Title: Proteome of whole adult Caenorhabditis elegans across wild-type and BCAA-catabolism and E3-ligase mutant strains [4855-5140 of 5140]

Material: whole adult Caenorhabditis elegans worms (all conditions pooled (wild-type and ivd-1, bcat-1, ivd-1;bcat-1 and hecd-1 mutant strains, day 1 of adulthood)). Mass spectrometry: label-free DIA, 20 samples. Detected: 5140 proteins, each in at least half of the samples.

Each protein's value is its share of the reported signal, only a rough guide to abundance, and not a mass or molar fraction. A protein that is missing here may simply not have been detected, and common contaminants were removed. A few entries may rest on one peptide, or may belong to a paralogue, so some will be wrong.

- ugt-65 UDP-glucuronosyltransferase: 4.2 ppm, seen in 14 of 20
- ccm-3 Programmed cell death protein 10 homolog: 4.1 ppm, seen in 14 of 20
- num-1 Numb-related protein 1: 4.1 ppm, seen in 10 of 20
- CELE_F56G4.4 U1-type domain-containing protein: 4.1 ppm, seen in 18 of 20
- piit-1 Protease Inhibitor I2 (Two): 4.1 ppm
- C10C5.2 F-box domain-containing protein: 4.1 ppm, seen in 17 of 20
- snb-2 SyNaptoBrevin related: 4.1 ppm, seen in 15 of 20
- haf-6 HAlF transporter (PGP related): 4.1 ppm, seen in 12 of 20
- CELE_Y32B12B.2 FACT complex subunit: 4.1 ppm, seen in 12 of 20
- emb-30 Abnormal embryogenesis protein 30: 4.1 ppm, seen in 10 of 20
- ZK945.7 Uncharacterized protein ZK945.7: 4.1 ppm, seen in 19 of 20
- CELE_Y71H2AM.3 E3 ubiquitin-protein ligase E3D: 4.1 ppm, seen in 11 of 20
- CELE_T23F4.2 Uncharacterized protein: 4.1 ppm, seen in 18 of 20
- C44E12.1 Peptidase M20 dimerisation domain-containing protein: 4.1 ppm, seen in 17 of 20
- R166.3 Uncharacterized protein R166.3: 4.1 ppm
- ctc-1 Cytochrome c oxidase subunit 1: 4.1 ppm
- arp-6 Actin-like protein C08B11.6: 4.1 ppm, seen in 14 of 20
- CELE_Y82E9BR.19 F-box domain-containing protein: 4.1 ppm, seen in 19 of 20
- parp-2 Poly [ADP-ribose] polymerase 2: 4.1 ppm, seen in 17 of 20
- mif-4 MIF (Macrophage migration Inhibitory Factor) related: 4.1 ppm, seen in 14 of 20
- CELE_T07A9.10 Syntaxin-binding protein 1: 4.1 ppm, seen in 15 of 20
- CELE_K02F6.7 Tudor domain-containing protein: 4 ppm, seen in 13 of 20
- tre-1 Trehalase: 4 ppm, seen in 19 of 20
- cdr-7 CaDmium Responsive: 4 ppm
- pdf-1 Pigment dispersing factor homolog pdf-1: 4 ppm, seen in 10 of 20
- CELE_R144.13 Coenzyme Q-binding protein COQ10 START domain-containing protein: 4 ppm, seen in 12 of 20
- sftd-3 Vesicle transport protein: 4 ppm, seen in 11 of 20
- ipla-3 Intracelllar PhosphoLipase A family: 4 ppm
- sek-3 SAPK/ERK kinase: 3.9 ppm, seen in 11 of 20
- CELE_Y116A8C.13 DNA repair and recombination protein RAD54-like: 3.9 ppm, seen in 19 of 20
- sam-4 BLOC-1-related complex subunit 5: 3.9 ppm, seen in 17 of 20
- CELE_T15B7.1 Fibrinogen C-terminal domain-containing protein: 3.9 ppm, seen in 13 of 20
- CELE_T19A5.1 TPR_REGION domain-containing protein: 3.9 ppm, seen in 19 of 20
- obr-3 Oxysterol Binding protein (OSBP) Related: 3.9 ppm
- CELE_F11D5.1 PH domain-containing protein: 3.9 ppm, seen in 16 of 20
- T07F12.1 Steroid-phosphate phosphatase: 3.9 ppm, seen in 15 of 20
- cyp-33c9 CYtochrome P450 family: 3.9 ppm
- CELE_F23F1.4 DUF7753 domain-containing protein: 3.9 ppm, seen in 15 of 20
- fbf-2 Fem-3 mRNA-binding factor 2: 3.9 ppm, seen in 16 of 20
- inst-1 INtegrator complex SubuniT 1 homolog: 3.8 ppm, seen in 18 of 20
- asp-12 ASpartyl Protease: 3.8 ppm, seen in 18 of 20
- klp-18 Kinesin-like protein: 3.8 ppm
- zoo-1 ZO-1 (Zonula Occludens tight junctional protein) Ortholog: 3.8 ppm, seen in 15 of 20
- CELE_Y53F4B.23 Neuropeptide-Like Protein: 3.8 ppm, seen in 12 of 20
- CELE_T05C12.15 Venom protein: 3.8 ppm, seen in 18 of 20
- atg-2 Autophagy-related protein 2: 3.7 ppm, seen in 19 of 20
- slc-25a26 SLC (SoLute Carrier) homolog: 3.7 ppm, seen in 11 of 20
- mage-1 Melanoma-Associated-antiGEn homolog: 3.7 ppm, seen in 18 of 20
- sir-2.1 NAD-dependent protein deacetylase sir-2.1: 3.7 ppm
- CELE_ZK863.8 UPAR/Ly6 domain-containing protein: 3.7 ppm, seen in 12 of 20
- CELE_Y55B1AL.1 ASD2 domain-containing protein: 3.7 ppm, seen in 18 of 20
- F44E2.4 Uncharacterized protein F44E2.4: 3.7 ppm, seen in 15 of 20
- maa-1 Membrane Associated Acyl-CoA binding protein: 3.7 ppm, seen in 17 of 20
- nhr-119 Nuclear Hormone Receptor family: 3.7 ppm, seen in 12 of 20
- igcm-3 ImmunoGlobulin-like Cell adhesion Molecule family: 3.7 ppm, seen in 12 of 20
- nra-1 Nicotinic receptor-associated protein 1: 3.7 ppm, seen in 12 of 20
- CELE_ZK1128.4 General transcription factor IIH subunit 3: 3.7 ppm, seen in 16 of 20
- CELE_R10H10.6 riboflavin kinase: 3.6 ppm, seen in 19 of 20
- vav-1 Protein vav-1: 3.6 ppm, seen in 18 of 20
- phm-2 Pharyngeal muscle protein 2: 3.6 ppm, seen in 19 of 20
- CELE_F35A5.1 Titin-like: 3.6 ppm, seen in 16 of 20
- CELE_F13H8.3 Inosine/uridine-preferring nucleoside hydrolase domain-containing protein: 3.6 ppm
- CELE_W01B6.2 non-specific serine/threonine protein kinase: 3.6 ppm, seen in 16 of 20
- catp-5 Cation-transporting ATPase catp-5: 3.6 ppm, seen in 18 of 20
- bgal-1 Beta-galactosidase: 3.5 ppm
- mat-1 Cell division cycle protein 27 homolog: 3.5 ppm, seen in 19 of 20
- CELE_F25B4.5 Pre-mRNA-processing factor 39: 3.5 ppm
- rme-6 Receptor-mediated endocytosis protein 6: 3.5 ppm, seen in 14 of 20
- cnt-1 Arf-GAP with ANK repeat and PH domain-containing protein cnt-1: 3.5 ppm
- swt-7 Sugar transporter SWEET: 3.5 ppm
- C07H6.2 E3 ubiquitin-protein ligase PPP1R11: 3.5 ppm, seen in 17 of 20
- CELE_Y37A1B.7 Apple domain-containing protein: 3.5 ppm, seen in 10 of 20
- CELE_T22F3.2 Ubiquitin carboxyl-terminal hydrolase 36: 3.5 ppm, seen in 13 of 20
- CELE_F29B9.8 Serpentine Receptor, class T: 3.5 ppm, seen in 19 of 20
- simr-1 Protein simr-1: 3.5 ppm, seen in 16 of 20
- air-2 Aurora/IPL1-related protein kinase 2: 3.5 ppm, seen in 19 of 20
- CELE_F15B9.6 Uncharacterized protein: 3.4 ppm, seen in 10 of 20
- CELE_F43G9.12 GCF C-terminal domain-containing protein: 3.4 ppm, seen in 12 of 20
- vps-34 Phosphatidylinositol 3-kinase catalytic subunit type 3: 3.4 ppm, seen in 17 of 20
- CELE_Y58A7A.1 Copper transport protein: 3.4 ppm, seen in 11 of 20
- frm-5.1 FERM domain (Protein4.1-ezrin-radixin-moesin) family: 3.4 ppm
- orc-4 ORC (Origin Recognition Complex) subunit: 3.4 ppm, seen in 18 of 20
- gpcp-2 Putative glycerophosphocholine phosphodiesterase GPCPD1 homolog 2: 3.4 ppm
- epg-7 Ectopic P Granules: 3.4 ppm, seen in 19 of 20
- CELE_R02D3.4 Protein asunder: 3.4 ppm
- farl-11 FAR (Factor ARrest) Like: 3.4 ppm, seen in 17 of 20
- fut-1 Alpha-(1,3)-fucosyltransferase fut-1: 3.4 ppm, seen in 16 of 20
- CELE_W06B4.2 N-acetyl-D-glucosamine kinase: 3.3 ppm, seen in 10 of 20
- ugt-2 UDP-GlucuronosylTransferase: 3.3 ppm
- C47D12.2 Dymeclin: 3.3 ppm, seen in 18 of 20
- acs-10 Fatty Acid CoA Synthetase family: 3.3 ppm, seen in 16 of 20
- C06A6.2 MADF domain-containing protein: 3.3 ppm, seen in 17 of 20
- let-504 NF-kappa-B-activating protein C-terminal domain-containing protein: 3.3 ppm, seen in 17 of 20
- col-147 COLlagen: 3.3 ppm, seen in 12 of 20
- ccz-1 Vacuolar fusion protein CCZ1 homolog: 3.3 ppm, seen in 19 of 20
- CELE_R04B5.6 Sorbitol dehydrogenase: 3.2 ppm
- gei-17 E3 SUMO-protein ligase gei-17: 3.2 ppm
- CELE_K10D3.4 BPTI/Kunitz inhibitor domain-containing protein: 3.2 ppm, seen in 14 of 20
- usp-3 Ubiquitinyl hydrolase 1: 3.2 ppm
- cir-1 CIR (Transcription factor CBF1 Interacting coRepressor) homolog: 3.2 ppm, seen in 12 of 20
- cyp-44A1 Probable cytochrome P450 CYP44: 3.2 ppm, seen in 12 of 20
- CELE_F30A10.14 Saposin B-type domain-containing protein: 3.1 ppm, seen in 14 of 20
- CELE_Y57A10A.31 RING-type domain-containing protein: 3.1 ppm
- C50B6.7 Alpha-amylase: 3.1 ppm, seen in 14 of 20
- dgk-1 Diacylglycerol kinase: 3.1 ppm, seen in 15 of 20
- CELE_F26E4.2 Tnp_DDE_dom domain-containing protein: 3.1 ppm, seen in 11 of 20
- CELE_Y62E10A.23 Mediator complex subunit 9: 3.1 ppm
- ugt-7 UDP-GlucuronosylTransferase: 3.1 ppm, seen in 15 of 20
- B0261.1 Myb-like domain-containing protein: 3.1 ppm, seen in 18 of 20
- fbxa-76 F-box A protein: 3.1 ppm, seen in 11 of 20
- rbbp-5 Retinoblastoma-binding protein homolog 5: 3 ppm
- sago-2 Piwi-like protein: 3 ppm
- CELE_F56B3.6 Receptor expression-enhancing protein: 3 ppm, seen in 10 of 20
- rab-19 RAB family: 3 ppm, seen in 19 of 20
- CELE_F56G4.6 Rod_C domain-containing protein: 3 ppm, seen in 19 of 20
- CELE_Y106G6D.7 RRM domain-containing protein: 3 ppm, seen in 13 of 20
- CELE_Y61A9LA.3 C2H2-type domain-containing protein: 3 ppm, seen in 13 of 20
- bam-2 Neurexin-related protein bam-2: 2.9 ppm, seen in 15 of 20
- parp-1 Poly [ADP-ribose] polymerase 1: 2.9 ppm, seen in 19 of 20
- ari-1.1 E3 ubiquitin-protein ligase ari-1.1: 2.9 ppm
- CELE_M01G5.1 Casc1_N domain-containing protein: 2.9 ppm
- C50B8.1 RRM domain-containing protein: 2.9 ppm, seen in 16 of 20
- C42D4.3 Domain of unknown function DB domain-containing protein: 2.9 ppm, seen in 15 of 20
- nhr-8 Nuclear hormone receptor family member nhr-8: 2.8 ppm, seen in 18 of 20
- CELE_M18.3 Asparagine synthetase domain-containing protein: 2.8 ppm, seen in 18 of 20
- CELE_F17C11.10 WDHD1/CFT4 second beta-propeller domain-containing protein: 2.8 ppm, seen in 11 of 20
- CELE_H28G03.2 WW domain-binding protein 11: 2.8 ppm
- C46H11.2 Flavin-containing monooxygenase: 2.8 ppm, seen in 15 of 20
- CELE_Y105E8A.20 Methionine--tRNA ligase, mitochondrial: 2.8 ppm, seen in 16 of 20
- ida-1 Receptor-type tyrosine-protein phosphatase-like ida-1: 2.8 ppm, seen in 18 of 20
- CELE_H14N18.4 Gamma-glutamyltranspeptidase 1: 2.8 ppm, seen in 15 of 20
- CELE_F22E5.1 Uncharacterized protein: 2.8 ppm
- CELE_Y41E3.8 Glycine Rich Secreted Protein: 2.8 ppm, seen in 17 of 20
- usp-46 Ubiquitin carboxyl-terminal hydrolase 46: 2.8 ppm
- sor-3 Sop-2-related protein 3: 2.8 ppm, seen in 10 of 20
- C09F9.2 EGF-like domain-containing protein: 2.8 ppm, seen in 11 of 20
- mdt-18 Mediator of RNA polymerase II transcription subunit 18: 2.8 ppm, seen in 15 of 20
- nape-1 N-acyl-phosphatidylethanolamine-hydrolyzing phospholipase D 1: 2.7 ppm
- cup-4 Acetylcholine receptor-like protein cup-4: 2.7 ppm
- ZK673.1 Uncharacterized protein ZK673.1: 2.7 ppm, seen in 19 of 20
- rbc-1 RaBConnectin related: 2.7 ppm
- oac-59 O-ACyltransferase homolog: 2.7 ppm, seen in 18 of 20
- rme-4 Receptor Mediated Endocytosis: 2.7 ppm, seen in 11 of 20
- CELE_F22G12.4 ANK_REP_REGION domain-containing protein: 2.7 ppm
- chd-7 Chromodomain and Helicase Domain protein: 2.7 ppm, seen in 19 of 20
- tbcc-1 TuBulin folding Cofactor C homolog: 2.7 ppm, seen in 12 of 20
- unc-62 Homeobox protein unc-62: 2.6 ppm, seen in 13 of 20
- CELE_Y92H12BL.5 diphosphoinositol-polyphosphate diphosphatase: 2.6 ppm
- C42D4.2 Carboxylesterase type B domain-containing protein: 2.6 ppm
- inx-6 Innexin-6: 2.6 ppm, seen in 12 of 20
- lin-36 Protein lin-36: 2.6 ppm, seen in 12 of 20
- CELE_T20D4.12 T20D4.11-like domain-containing protein: 2.6 ppm, seen in 14 of 20
- pcs-1 Glutathione gamma-glutamylcysteinyltransferase: 2.6 ppm, seen in 10 of 20
- parg-1 Poly(ADP-ribose) glycohydrolase 1: 2.6 ppm, seen in 18 of 20
- C01B10.10 Carboxylesterase type B domain-containing protein: 2.6 ppm, seen in 19 of 20
- B0205.10 Uncharacterized protein: 2.6 ppm, seen in 17 of 20
- B0393.3 F-box domain-containing protein: 2.6 ppm, seen in 18 of 20
- C54G4.9 RAP domain-containing protein: 2.5 ppm, seen in 13 of 20
- dpff-1 Zinc finger protein dpff-1: 2.5 ppm, seen in 19 of 20
- gpx-3 Glutathione peroxidase 3: 2.5 ppm, seen in 15 of 20
- CELE_R08F11.4 Methyltransferase domain-containing protein: 2.5 ppm, seen in 10 of 20
- glf-1 GaLactoFuranose synthesis (UGM, UDP-galactopyranose mutase): 2.5 ppm, seen in 13 of 20
- sta-2 Signal transducer and activator of transcription b: 2.5 ppm, seen in 18 of 20
- CELE_T26A5.8 DNA polymerase epsilon subunit 3: 2.5 ppm
- CELE_T10B5.4 aralkylamine N-acetyltransferase: 2.5 ppm, seen in 16 of 20
- C04F5.8 tRNA (guanine(46)-N(7))-methyltransferase: 2.5 ppm, seen in 10 of 20
- C25E10.8 TIL domain-containing protein: 2.5 ppm
- pak-1 Serine/threonine-protein kinase pak-1: 2.5 ppm
- lin-9 Protein lin-9: 2.4 ppm, seen in 12 of 20
- saeg-2 Suppressor of activated egl-4 protein 2: 2.4 ppm, seen in 13 of 20
- CELE_Y79H2A.3 C2H2-type domain-containing protein: 2.4 ppm, seen in 12 of 20
- acdh-2 Acyl CoA DeHydrogenase: 2.4 ppm, seen in 11 of 20
- CELE_F59B1.10 CHK kinase-like domain-containing protein: 2.4 ppm, seen in 14 of 20
- lpr-5 LiPocalin-Related protein: 2.4 ppm, seen in 13 of 20
- CELE_Y71G12B.25 Major facilitator superfamily (MFS) profile domain-containing protein: 2.4 ppm, seen in 16 of 20
- C14B9.8 Probable phosphorylase b kinase regulatory subunit alpha: 2.4 ppm, seen in 19 of 20
- CELE_T19E7.6 SCP2_2 domain-containing protein: 2.4 ppm, seen in 14 of 20
- CELE_Y75B8A.25 RanBD1 domain-containing protein: 2.4 ppm, seen in 16 of 20
- syx-2 Putative syntaxin-2: 2.4 ppm, seen in 18 of 20
- CELE_F59D12.5 COMM domain-containing protein: 2.4 ppm, seen in 13 of 20
- rsa-2 Regulator of spindle assembly protein 2: 2.4 ppm, seen in 13 of 20
- Y66D12A.7 Glutamyl-tRNA(Gln) amidotransferase subunit C, mitochondrial: 2.3 ppm, seen in 12 of 20
- CELE_Y52B11A.3 Cytochrome-b5 reductase: 2.3 ppm, seen in 19 of 20
- C45G9.2 Uncharacterized tRNA-dihydrouridine synthase-like protein C45G9.2: 2.3 ppm
- Y110A7A.11 Vesicle transport protein USE1: 2.3 ppm, seen in 19 of 20
- CELE_F41B4.3 Proteobacterial sortase system OmpA family protein: 2.3 ppm
- CELE_Y34D9A.7 PSP proline-rich domain-containing protein: 2.3 ppm, seen in 19 of 20
- kbp-4 KNL (Kinetochore null) Binding Protein: 2.3 ppm, seen in 15 of 20
- CELE_Y67D2.7 Early ELOngation arrest: 2.3 ppm, seen in 14 of 20
- twk-8 TWiK family of potassium channels: 2.3 ppm, seen in 13 of 20
- C39D10.3 ethanolamine-phosphate cytidylyltransferase: 2.3 ppm, seen in 10 of 20
- C46F11.4 RNA helicase: 2.3 ppm, seen in 13 of 20
- sta-1 Signal transducer and activator of transcription 1: 2.3 ppm, seen in 19 of 20
- aat-6 Amino acid transporter protein 6: 2.3 ppm, seen in 15 of 20
- CELE_Y37D8A.21 RRM domain-containing protein: 2.2 ppm, seen in 10 of 20
- dmd-7 DM (Doublesex/MAB-3) Domain family: 2.2 ppm, seen in 17 of 20
- tftc-1 Transcription Factor ThreeC subunit (GTF3C homolog): 2.2 ppm, seen in 17 of 20
- pcf-11 Polyadenylation and cleavage factor homolog 11: 2.2 ppm
- clip-1 CAP-Gly domain-containing linker protein 1 homolog: 2.2 ppm, seen in 19 of 20
- pcaf-1 P300/CBP Associated Factor homolog: 2.2 ppm, seen in 10 of 20
- CELE_F53B1.4 dTDP-D-glucose 4,6-dehydratase: 2.2 ppm, seen in 12 of 20
- rfc-1 RFC (DNA replication factor) family: 2.2 ppm, seen in 13 of 20
- EEED8.3 Uncharacterized protein EEED8.3: 2.2 ppm, seen in 18 of 20
- dod-3 Downstream Of DAF-16 (Regulated by DAF-16): 2.2 ppm, seen in 11 of 20
- nars-2 Asparaginyl(N) Amino-acyl tRNA Synthetase: 2.2 ppm, seen in 15 of 20
- F13B12.4 Putative pyridoxal-phosphate dependent protein F13B12.4: 2.2 ppm, seen in 10 of 20
- eng-1 Endo-b-N-acetylGlucosaminidase: 2.1 ppm
- zen-4 Kinesin-like protein: 2.1 ppm
- suco-1 SUn (SUN) domain Containing Ossification factor homolog: 2 ppm, seen in 12 of 20
- smcr-8 Guanine nucleotide exchange protein smcr-8: 2 ppm, seen in 19 of 20
- sel-11 E3 ubiquitin-protein ligase hrd-1: 2 ppm, seen in 14 of 20
- flp-9 FMRFamide-like neuropeptides 9: 2 ppm, seen in 12 of 20
- hum-6 Unconventional myosin heavy chain 6: 2 ppm
- CELE_F20D12.2 PCI domain-containing protein: 2 ppm, seen in 17 of 20
- nhr-35 Nuclear hormone receptor family member nhr-35: 2 ppm, seen in 10 of 20
- taf-13 TAF (TBP-associated transcription factor) family: 2 ppm, seen in 19 of 20
- gop-1 Protein CLEC16A homolog: 1.9 ppm, seen in 15 of 20
- hum-2 Heavy chain, Unconventional Myosin: 1.9 ppm, seen in 16 of 20
- arl-5 ADP-ribosylation factor-like protein 5: 1.9 ppm, seen in 11 of 20
- tofu-5 Twenty One u-rna (21U-RNA) biogenesis Fouled Up: 1.9 ppm, seen in 12 of 20
- C16C8.16 Ubiquitin-like domain-containing protein: 1.9 ppm
- btb-9 BTB (Broad/complex/Tramtrack/Bric a brac) domain protein: 1.9 ppm, seen in 13 of 20
- CELE_F14B8.5 Protein kinase domain-containing protein: 1.9 ppm, seen in 11 of 20
- mat-2 Anaphase-promoting complex subunit 1: 1.9 ppm, seen in 13 of 20
- CELE_F10G7.10 Uncharacterized protein: 1.9 ppm, seen in 16 of 20
- col-175 COLlagen: 1.9 ppm, seen in 11 of 20
- CELE_Y92H12BM.1 WW domain-containing protein: 1.9 ppm, seen in 15 of 20
- CELE_ZC376.6 INTegrator complex Subunit homolog: 1.7 ppm, seen in 19 of 20
- set-3 SET domain-containing protein 3: 1.7 ppm, seen in 19 of 20
- phg-1 Growth arrest-specific protein 1 homolog: 1.7 ppm, seen in 13 of 20
- ire-1 Serine/threonine-protein kinase/endoribonuclease ire-1: 1.6 ppm, seen in 11 of 20
- nmat-2 Nicotinamide/nicotinic acid mononucleotide adenylyltransferase 2: 1.6 ppm, seen in 11 of 20
- CELE_K11H12.5 DUF4276 family protein: 1.6 ppm, seen in 13 of 20
- C45B2.6 phospholipase A2: 1.6 ppm
- CELE_R11D1.10 FYVE-type domain-containing protein: 1.6 ppm, seen in 16 of 20
- vps-15 Related to yeast Vacuolar Protein Sorting factor: 1.6 ppm, seen in 16 of 20
- aap-1 Phosphoinositide 3-kinase adapter subunit: 1.5 ppm, seen in 10 of 20
- CELE_Y34B4A.4 Rap guanine nucleotide exchange factor 1: 1.5 ppm, seen in 11 of 20
- hda-10 Histone deacetylase: 1.5 ppm, seen in 10 of 20
- C02F12.5 BPTI/Kunitz inhibitor domain-containing protein C02F12.5: 1.5 ppm, seen in 11 of 20
- smp-1 Semaphorin-1A: 1.5 ppm, seen in 10 of 20
- lsy-2 Zinc finger protein lsy-2: 1.5 ppm, seen in 12 of 20
- vhp-1 Tyrosine-protein phosphatase vhp-1: 1.4 ppm, seen in 12 of 20
- atg-5 Autophagy-related protein 5: 1.4 ppm, seen in 15 of 20
- gpch-1 G patch domain-containing protein 1 homolog: 1.4 ppm, seen in 11 of 20
- cpt-4 Carnitine Palmitoyl Transferase: 1.4 ppm, seen in 14 of 20
- nlp-13 Neuropeptide-Like Protein: 1.3 ppm, seen in 13 of 20
- CELE_F22F4.5 DUF4265 domain-containing protein: 1.3 ppm, seen in 14 of 20
- CELE_W02B12.11 N-acetyllactosamine synthase: 1.3 ppm, seen in 17 of 20
- larp-5 LARP (RNA binding La related protein) homolog: 1.3 ppm, seen in 12 of 20
- cdh-10 CaDHerin family: 1.3 ppm, seen in 11 of 20
- CELE_D2085.7 Integrase: 1.3 ppm, seen in 10 of 20
- daf-15 Raptor N-terminal CASPase-like domain-containing protein: 1.2 ppm, seen in 18 of 20
- pgp-5 P-GlycoProtein related: 1.2 ppm, seen in 13 of 20
- C53B7.3 Prion-like-(Q/N-rich)-domain-bearing protein: 1.2 ppm, seen in 13 of 20
- CELE_Y51F10.11 Uncharacterized protein: 1.1 ppm, seen in 10 of 20
- row-1 Relative of Woc homolog: 1.1 ppm, seen in 19 of 20
- pifk-1 PhosphoInositide Four Kinase (PI-4 Kinase): 1.1 ppm, seen in 18 of 20
- smg-7 DNA/RNA-binding domain-containing protein: 1.1 ppm, seen in 11 of 20
- memi-3 MEiosis-to-MItosis transition associated: 1.1 ppm, seen in 17 of 20
- him-17 High Incidence of Males (Increased X chromosome loss): 1 ppm, seen in 10 of 20
- cyy-1 Cyclin-Y: 1 ppm, seen in 13 of 20
- CELE_K12H6.6 TLC domain-containing protein: 0.96 ppm, seen in 11 of 20
- vps-11 Vacuolar protein sorting-associated protein 11 homolog: 0.91 ppm, seen in 18 of 20
- daf-36 Cholesterol 7-desaturase: 0.85 ppm, seen in 12 of 20
- C47G2.3 Mitochondrial import inner membrane translocase subunit tim-22: 0.84 ppm, seen in 18 of 20
- CELE_F58G6.7 Copper transport protein: 0.83 ppm, seen in 12 of 20
- daf-4 Cell surface receptor daf-4: 0.82 ppm, seen in 15 of 20
- CELE_R05D11.5 Transmembrane protein 208: 0.8 ppm, seen in 12 of 20
- cyp-25a3 CYtochrome P450 family: 0.72 ppm, seen in 12 of 20
- flh-1 FLYWCH transcription factor 1: 0.66 ppm, seen in 16 of 20
- CELE_K04G2.9 MARVEL domain-containing protein: 0.64 ppm, seen in 10 of 20
- CELE_W10D9.6 Mediator of RNA polymerase II transcription subunit 21: 0.63 ppm, seen in 11 of 20
- cfap-20 Cilia- and flagella-associated protein 20: 0.63 ppm
- CELE_Y69A2AR.31 GDNF/GAS1 domain-containing protein: 0.63 ppm, seen in 18 of 20
- pis-1 PIS (Pax-2, IA-1/6, Smad-2 interacting protein) homolog: 0.51 ppm, seen in 14 of 20
- imp-3 IntraMembrane Protease (IMPAS) family: 0.47 ppm, seen in 13 of 20
- dhs-29 DeHydrogenases, Short chain: 0.45 ppm, seen in 13 of 20
- arrd-10 ARRestin Domain protein: 0.43 ppm, seen in 11 of 20
- CELE_Y56A3A.16 Rubicon Homology domain-containing protein: 0.41 ppm
- sma-9 Transcription factor sma-9: 0.4 ppm, seen in 10 of 20
- irk-3 Inward Rectifying K (Potassium) channel family: 0.35 ppm
- ZK688.5 Uncharacterized protein ZK688.5: 0.28 ppm, seen in 19 of 20
- knl-3 Kinetochore NuLl: 0.24 ppm, seen in 14 of 20
- cyk-1 CYtoKinesis defect: 0.17 ppm, seen in 10 of 20
- CELE_D2030.11 Centromere/kinetochore protein zw10 homolog: 0.073 ppm, seen in 12 of 20